Title: Cytochrome c oxidase assembly factor 6 homolog (Coa6) in Mus musculus

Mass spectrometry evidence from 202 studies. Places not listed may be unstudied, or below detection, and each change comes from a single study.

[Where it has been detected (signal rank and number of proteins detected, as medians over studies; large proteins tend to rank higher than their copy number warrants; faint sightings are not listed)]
oocytes; no. 640 of 3500 (2 studies, 530 to 740)
olfactory bulb; no. 1000 of 3600 (1 study)
intestinal epithelial cells; no. 1600 of 7300 (1 study)
intestinal crypts; no. 1500 of 4100 (1 study)
pancreatic cancer organoids; no. 1700 of 5100 (1 study)
heart left ventricle; no. 1500 of 4200 (1 study)
hepatoma cells; no. 2300 of 8600 (1 study)
left ventricle; no. 1700 of 4800 (5 studies, 1400 to 2800)
hepatocytes; no. 2000 of 6600 (3 studies, 770 to 3400)
right ventricle; no. 1800 of 4800 (4 studies, 1400 to 2200)
Purkinje cells; no. 1400 of 2600 (1 study)
intestine; no. 2400 of 7800 (2 studies, 2000 to 2800)
heart; no. 1700 of 3900 (21 studies, middle half 1100 to 2200)
soleus muscle; no. 1800 of 3800 (2 studies, 1200 to 2400)
spinal cord; no. 2200 of 5400 (2 studies, 2200 to 2300)
splenic red pulp macrophages; no. 2500 of 6400 (1 study)
liver-recruited macrophages; no. 2100 of 4600 (1 study)
liver; no. 2400 of 5400 (43 studies, middle half 1800 to 3100)
immortalized bone marrow-derived macrophages; no. 1800 of 3000 (1 study)
gastrocnemius muscle; no. 2400 of 4700 (2 studies, 2200 to 2500)
bone marrow-derived dendritic cells; no. 1800 of 2600 (1 study)
BV-2 cells; no. 3100 of 8100 (1 study)
mammary tumor cells; no. 1800 of 2700 (1 study)
embryonic stem cells; no. 2600 of 5200 (4 studies, 530 to 4200)
lung adenocarcinoma cells; no. 2700 of 5500 (1 study)
small intestine; no. 3000 of 6900 (1 study)
brown adipose tissue; no. 2500 of 4700 (7 studies, 1100 to 3800)
prostate; no. 2000 of 3100 (2 studies)
stomach; no. 3300 of 8000 (2 studies, 2300 to 4200)
lung; no. 3300 of 7900 (3 studies, 730 to 4300)
GT1-7 cells; no. 2200 of 3700 (1 study)
brain; no. 3000 of 6600 (11 studies, middle half 2200 to 3900)
T cells; no. 3200 of 7400 (1 study)
colon; no. 3700 of 9400 (2 studies, 3400 to 3900)
left atrium; no. 2800 of 5300 (2 studies, 2700 to 2900)
pancreatic cancer cells; no. 3200 of 7100 (1 study)
spinal cord stem cell cultures; no. 3400 of 7700 (1 study)
colon epithelium (Mus musculus with Citrobacter rodentium); no. 3100 of 6300 (1 study)
CD4+ T cells; no. 3100 of 6100 (3 studies, 3100 to 3500)
hippocampus; no. 3000 of 5300 (7 studies, 1400 to 4800)
mast cells; no. 3300 of 6600 (1 study)
CD8+ T cells; no. 3400 of 7100 (4 studies, 3000 to 4700)
primary myoblasts; no. 2600 of 4100 (1 study)
pancreas; no. 3700 of 7900 (1 study)
hypothalamus; no. 3300 of 6300 (3 studies, 2800 to 4200)
macrophages; no. 3200 of 5500 (2 studies, 2800 to 3500)
microglia; no. 3900 of 8300 (2 studies, 3700 to 4100)
Paneth cells (Mus musculus with Salmonella enterica); no. 2900 of 4600 (1 study)
right atrium; no. 3200 of 5500 (2 studies, 2900 to 3500)
thalamus; no. 4100 of 8800 (1 study)
colon epithelial cells; no. 3600 of 6800 (3 studies, 2600 to 4600)
Paneth cells; no. 3000 of 4600 (1 study)
skeletal muscle; no. 3000 of 4600 (5 studies, 1700 to 5300)
embryonic fibroblasts; no. 3700 of 6900 (9 studies, middle half 3400 to 4000)
ovary; no. 4000 of 7900 (1 study)
spleen; no. 4000 of 7900 (4 studies, 3300 to 5000)
brain endothelial cells; no. 3900 of 7200 (1 study)
cortex; no. 3700 of 6700 (1 study)
NIH-3T3 cells; no. 3500 of 5700 (1 study)
skin fibroblasts; no. 3400 of 5400 (1 study)
mIMCD-3 cells; no. 3200 of 4700 (1 study)
prefrontal cortex; no. 3700 of 6200 (3 studies, 2800 to 4500)
testis; no. 4600 of 9500 (2 studies, 4300 to 5000)
gonadal white adipocytes; no. 4200 of 7600 (1 study)
lung fibroblasts; no. 4000 of 7100 (1 study)
bone marrow-derived macrophages; no. 4300 of 8000 (2 studies, 3700 to 5000)
pancreatic islets; no. 3700 of 5700 (2 studies, 3600 to 3800)
glomerulus; no. 4200 of 7400 (2 studies)
cerebral cortex; no. 4200 of 7000 (4 studies, 3400 to 4800)
MutuDC cells; no. 4100 of 6400 (1 study)
cytotoxic T cells; no. 4300 of 6600 (1 study)
fibroblasts; no. 4700 of 7900 (1 study)
peritoneal macrophages; no. 4400 of 6800 (1 study)
ML-1 cells; no. 4500 of 7100 (1 study)
kidney tubules; no. 4400 of 6600 (1 study)
liver sinusoidal endothelial cells; no. 4400 of 6500 (1 study)
IMG microglial cells; no. 4900 of 8100 (1 study)
Th2 cells; no. 4600 of 7200 (1 study)
cortical neurons; no. 4700 of 6900 (1 study)
Hepa 1-6 cells; no. 5000 of 7800 (1 study)
blood progenitor cells; no. 5200 of 8300 (1 study)
pluripotent stem cells; no. 4800 of 7000 (1 study)
cultured microglia; no. 4800 of 7000 (1 study)
dorsal root ganglion; no. 5100 of 7600 (2 studies, 3500 to 6800)
hippocampal neurons; no. 5300 of 8000 (1 study)

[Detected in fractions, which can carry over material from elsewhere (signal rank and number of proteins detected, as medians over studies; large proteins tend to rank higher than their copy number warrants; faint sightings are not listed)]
primary hepatocytes, culture medium; no. 540 of 2900 (1 study)
heart, mitochondria; no. 460 of 1700 (1 study)

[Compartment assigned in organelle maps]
mitochondrion; E14TG2a cells

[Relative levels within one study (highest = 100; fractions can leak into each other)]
left ventricle 100, right ventricle 86, right atrium 43, left atrium 38
BV-2 cells 100, microglia 40, cultured microglia 17

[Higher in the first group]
B cells purified from lymph nodes of adult C57BL/6 mice; anti-CD40 + IL-4 (40 h) vs naive: 1.7× (n=3)
brain of C57BL/6J mice; 4 weeks vs 1 week of age: 1.5× (n=9)
crude mitochondrial fraction from brown adipose tissue of adult mice; cold (6 °C) for 3 days vs thermoneutrality (30 °C): 1.8× (n=3)
crude mitochondrial fraction from brown adipose tissue of adult mice; cold (6 °C) for 7 days vs thermoneutrality (30 °C): 2.1× (n=3)
cerebellar synaptosomes of postnatal day 14 mice; Cstb knockout vs wild type: 1.8× (n=5)
mouse embryonic fibroblasts and early iPSC colonies during reprogramming with Yamanaka factors; CYLD-deficient vs wild-type, day 3 of reprogramming: 1.6× (n=3)
mouse EPP2 pancreatic cancer cells with doxycycline-induced Cas9; 50 nM rapamycin (40 h) vs DMSO in Elp3 knockout cells: 2.9× (n=5)
intestinal epithelial cells isolated from the colon of mice; wild-type Citrobacter rodentium infection vs uninfected: 1.4× (n=2)
kidney of C57BL/6J mice; 4 weeks vs 1 week of age: 2.4× (n=10)
liver of BALB/c nude mice; SEKI melanoma xenograft cachexia vs tumour-free controls, males: 1.5× (n=2)
liver of male C57BL/6J mice; cold (5 °C) vs thermoneutral (30 °C), 3 weeks: 1.6× (n=8)
sorted male germ cells from mouse testis; round spermatids vs late diplotene spermatocytes: quantified only in Round spermatids (n=3)
subcutaneous white adipose tissue of male C57BL/6J mice; cold (5 °C) vs thermoneutral (30 °C), 3 weeks: 3.7× (n=5)

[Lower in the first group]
splenic follicular B cells from mice, sorted and activated in culture with anti-IgM and IL-4 for 24 h; Myc knockout vs control: 1.5× (n=3)
primary CD4+ T cells from mice transduced with a Foxk1 vector vs primary CD4+ T cells from mice transduced with an empty vector; FOXK1 overexpression vs empty vector, both activated with CD3/CD28 for 48 h: 1.6× (n=4)
in vitro activated cytotoxic T lymphocytes from mouse, maintained in IL-2; Usp30 knockout vs wild type, both restimulated with anti-CD3 for 4.5 h: 3.1× (n=4)
in vitro activated cytotoxic T lymphocytes from mouse, maintained in IL-2; Usp30 knockout vs wild type, both restimulated with anti-CD3 for 4.5 h plus cycloheximide: 4.2× (n=4)
cranial motor neurons induced from mouse embryonic stem cells; cyclopiazonic acid (36 h) vs untreated: 1.7× (n=2)
mouse embryonic stem cell-derived gastruloids; 120 h vs 0 h: 1.7× (n=3)
hearts of mice; Rbm20-R636Q homozygous (DCM) vs wild type, both given PBS: 1.6× (n=4)
kidney of adult mice; unilateral ureteral obstruction vs sham operation: quantified only in Sham (n=5)
mouse macrophages in culture; Neisseria OMVs (50 µg/mL, 24 h) vs PBS: 1.5× (n=3)
oocytes isolated from mouse ovaries; postnatal day 5 vs day 2: 2.5× (n=6)
pancreas of mice; cerulein-induced acute pancreatitis vs sham: 1.6× (n=6)
primary hepatocytes isolated from liver of adult male C57BL/6NTac mice and 2D-cultured vs liver of adult male C57BL/6NTac mice; 24 h 2D culture of primary hepatocytes vs whole liver: 2.9× (n=8)
right ventricle of mice; Pkp2 conditional knockout vs control: 1.5× (n=5)
right ventricle of adult mice; high-fat diet, L-NAME and chronic hypoxia vs standard chow diet: 1.5× (n=4)
right ventricle of adult mice; chronic hypoxia vs standard chow diet (normoxia): 1.5× (n=4)
sorted male germ cells from mouse testis; early diplotene vs late pachytene spermatocytes: 2.2× (n=3)

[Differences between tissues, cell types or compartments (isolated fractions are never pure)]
Mus musculus brain; MDVs vs parental mitochondria, PINK1 wild-type: 2.5× higher (n=3)
Mus musculus brain; MDVs vs parental mitochondria, PINK1 knockout: 7.7× higher (n=3)
heart tissue of mice; left atrium vs left ventricle: 2.5× lower (n=3)
Mus musculus; Lgr5-high cells vs Lgr5-low cells: 2.3× higher (n=12)
heart tissue of mice; right atrium vs right ventricle: 2× lower (n=3)